PS 18:0_20:1

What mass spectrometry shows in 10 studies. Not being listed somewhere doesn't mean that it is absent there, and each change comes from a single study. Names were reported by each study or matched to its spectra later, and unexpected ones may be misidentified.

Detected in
  brain (Mus musculus) | 2 studies
  basal ganglia (Mus musculus) | 2 studies
  cerebellum (Mus musculus) | 2 studies
  hippocampus (Mus musculus) | 2 studies
  hypothalamus (Mus musculus) | 2 studies
  medulla (Mus musculus) | 2 studies
  midbrain (Mus musculus) | 2 studies
  pons (Mus musculus) | 2 studies
  thalamus (Mus musculus) | 2 studies
  liver (Mus musculus) | 2 studies
  cerebrum (Mus musculus) | 2 studies
  17CM98 cells (Canis lupus familiaris) | 1 study
  Abram cells (Canis lupus familiaris) | 1 study
  Angus cells (Canis lupus familiaris) | 1 study
  Bliley cells (Canis lupus familiaris) | 1 study
  C2 cells (Canis lupus familiaris) | 1 study
  CML10C2 cells (Canis lupus familiaris) | 1 study
  CML6M cells (Canis lupus familiaris) | 1 study
  CMT12 cells (Canis lupus familiaris) | 1 study
  CMT27 cells (Canis lupus familiaris) | 1 study
  CTAC cells (Canis lupus familiaris) | 1 study
  Cindy-HSA cells (Canis lupus familiaris) | 1 study
  D17 cells (Canis lupus familiaris) | 1 study
  DH82 cells (Canis lupus familiaris) | 1 study
  Den-HSA cells (Canis lupus familiaris) | 1 study
  Gracie cells (Canis lupus familiaris) | 1 study
  HMPOS cells (Canis lupus familiaris) | 1 study
  Jones cells (Canis lupus familiaris) | 1 study
  Kinsey cells (Canis lupus familiaris) | 1 study
  McKinley cells (Canis lupus familiaris) | 1 study
  Moresco cells (Canis lupus familiaris) | 1 study
  Nike cells (Canis lupus familiaris) | 1 study
  OS24 cells (Canis lupus familiaris) | 1 study
  OSA8 cells (Canis lupus familiaris) | 1 study
  PARKS cells (Canis lupus familiaris) | 1 study
  SB cells (Canis lupus familiaris) | 1 study
  STSA-1 cells (Canis lupus familiaris) | 1 study
  Tyler1 cells (Canis lupus familiaris) | 1 study
  Tyler2 cells (Canis lupus familiaris) | 1 study
  Yamane cells (Canis lupus familiaris) | 1 study
  tongue (Homo sapiens) | 1 study
  cerebral cortex (Mus musculus) | 1 study
  olfactory bulb (Mus musculus) | 1 study
  spinal cord (Mus musculus) | 1 study
  bone marrow-derived macrophages (Mus musculus) | 1 study

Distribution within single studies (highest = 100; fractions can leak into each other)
  Mus musculus: medulla 100, pons 76, cerebellum 46, thalamus 38, down to olfactory bulb 8

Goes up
  cerebellum of male and female C57BL/6NCrl mice | 16 weeks vs 3 weeks old | 2.3-fold (n=16)

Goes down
  cerebrum of adult CST fl/fl mice | sulfatide deficiency vs control | 1.6-fold (n=6)

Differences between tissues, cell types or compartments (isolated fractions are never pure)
  Mus musculus | cerebellum vs cerebral cortex, both 16 weeks old | 2.7-fold higher (n=16)
  brain regions of 92-week-old wild-type C57BL/6N mice | cerebellum vs cerebral cortex | 3.8-fold higher (n=16)